Title: Saccharomyces cerevisiae IFH1 (Protein IFH1) [P39520]

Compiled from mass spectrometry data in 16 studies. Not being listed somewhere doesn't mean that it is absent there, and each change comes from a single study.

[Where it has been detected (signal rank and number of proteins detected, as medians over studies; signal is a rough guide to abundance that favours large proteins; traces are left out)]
cultured cells | no. 2600 of 4100 (7 studies, 1000 to 3100)

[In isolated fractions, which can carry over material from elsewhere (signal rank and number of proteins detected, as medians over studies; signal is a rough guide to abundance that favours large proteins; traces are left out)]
cultured cells, chromatin | no. 910 of 4000 (1 study)

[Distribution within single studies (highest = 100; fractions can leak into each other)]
fractions of cultured cells: ER membranes, Rtn1 immunoisolation 100, crude membranes 38, carbonate-washed membranes 36, whole 29

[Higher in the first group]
Saccharomyces cerevisiae cells; 30 min recovery vs YPE growth, wild type: 1.9-fold (n=3)
Saccharomyces cerevisiae cells; 2 h recovery vs YPE growth, wild type: 1.8-fold (n=3)

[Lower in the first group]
Saccharomyces cerevisiae chemostat cultures at dilution rate 0.2 per hour; nitrogen limitation (C/N 50) vs carbon limitation: 1.4-fold (n=2)
clarified lysate of Saccharomyces cerevisiae BY4742 cells from log-phase culture; desiccated and rehydrated soluble fraction vs total lysate: 2.9-fold (n=3)
whole cells of Saccharomyces cerevisiae strain BY4741; oleate vs glucose as carbon source: 2-fold (n=4)

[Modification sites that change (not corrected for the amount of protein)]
S1041 phosphorylation (P39520): Saccharomyces cerevisiae cells grown in synthetic dextrose complete medium; rapamycin for 1 h vs untreated, in npr1 deletion cells: 6-fold lower (n=3)
S194 phosphorylation (P39520): Saccharomyces cerevisiae wild-type cells grown in synthetic dextrose complete medium; nitrogen starvation vs exponential growth, wild type: 4.4-fold higher (n=6)
S195 phosphorylation (P39520): Saccharomyces cerevisiae wild-type cells grown in synthetic dextrose complete medium; nitrogen starvation vs exponential growth, wild type: 4.9-fold higher (n=6)
S199 phosphorylation (P39520): Saccharomyces cerevisiae wild-type cells grown in synthetic dextrose complete medium; nitrogen starvation vs exponential growth, wild type: 2.7-fold higher (n=6)
S208 phosphorylation (P39520): Saccharomyces cerevisiae BY4741 cells; starvation vs exponential growth: 4.8-fold lower (n=2)
S41 phosphorylation (P39520): Saccharomyces cerevisiae cells grown in SD medium; 8 days of starvation vs exponential growth, both untreated: quantified only in day 8 untreated (n=3)
S6 phosphorylation (P39520): Saccharomyces cerevisiae cells grown in synthetic dextrose complete medium; rapamycin for 1 h vs untreated, in npr1 deletion cells: 2.3-fold lower (n=3)
S6 phosphorylation (P39520): Saccharomyces cerevisiae wild-type cells grown in synthetic dextrose complete medium; nitrogen starvation vs exponential growth, wild type: 2-fold lower (n=6)
S972 phosphorylation (P39520): Saccharomyces cerevisiae wild-type cells grown in synthetic dextrose complete medium; nitrogen starvation vs exponential growth, wild type: 4.2-fold lower (n=6)
T757 phosphorylation (P39520): Saccharomyces cerevisiae wild-type cells grown in synthetic dextrose complete medium; nitrogen starvation vs exponential growth, wild type: 1.8-fold higher (n=6)